## Aurora kinase B (Aurkb), Rattus norvegicus

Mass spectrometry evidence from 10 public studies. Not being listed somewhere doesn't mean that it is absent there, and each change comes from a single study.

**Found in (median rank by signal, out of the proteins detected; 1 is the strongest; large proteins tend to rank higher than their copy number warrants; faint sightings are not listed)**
- cultured neuronal cells [rank 450 of 6300 (1 study)]
- INS-1E cells [rank 570 of 10000 (1 study)]
- R28 cells [rank 1600 of 4200 (1 study)]
- INS-1 832/13 cells [rank 1500 of 3200 (1 study)]
- heart primordium [rank 2500 of 7200 (1 study)]
- primitive heart tube [rank 3400 of 7100 (1 study)]
- thymus [rank 2500 of 3800 (1 study)]
- astrocytes [rank 2500 of 3700 (1 study)]
- INS-1 cells [rank 3100 of 5000 (1 study)]

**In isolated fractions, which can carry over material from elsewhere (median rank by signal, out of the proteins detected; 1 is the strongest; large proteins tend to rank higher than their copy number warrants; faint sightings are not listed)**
- INS-1E cells, nucleus [rank 230 of 9300 (1 study)]
- INS-1E cells, membranes [rank 620 of 9300 (1 study)]
- INS-1E cells, cytoplasm [rank 1400 of 6800 (1 study)]

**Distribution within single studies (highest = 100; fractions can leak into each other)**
- fractions of INS-1E cells: nucleus 100, whole 21, membranes 20, cytoplasm 9

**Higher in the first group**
- bile acid diet (1% w/w, 10 days) vs control diet [colonic epithelial cells isolated from male Wistar Munich rats]: 1.3-fold (n=5)

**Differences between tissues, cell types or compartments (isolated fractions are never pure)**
- cytoplasm vs total lysate [Rattus norvegicus INS-1E cells]: 3.3-fold lower (n=3)
- nucleus vs total lysate [Rattus norvegicus INS-1E cells]: 4.5-fold higher (n=3)

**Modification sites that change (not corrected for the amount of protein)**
- S47 phosphorylation (O55099): hyperosmotic stress vs untreated [differentiated rat L6 myotubes]: 2.2-fold higher (n=3)